**acetyl-CoA C-acyltransferase (Scp2) in Mesocricetus auratus**

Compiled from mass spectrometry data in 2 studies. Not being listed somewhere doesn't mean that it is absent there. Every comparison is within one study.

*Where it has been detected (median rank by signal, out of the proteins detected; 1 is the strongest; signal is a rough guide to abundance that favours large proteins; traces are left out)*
• BHK-21 cells | rank 1100 of 7000 (1 study)
• inferior colliculus | rank 1500 of 5000 (1 study)

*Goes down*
• hamster BHK-21 fibroblast cells; 4 °C cold exposure vs 37 °C: 1.8x (n=4)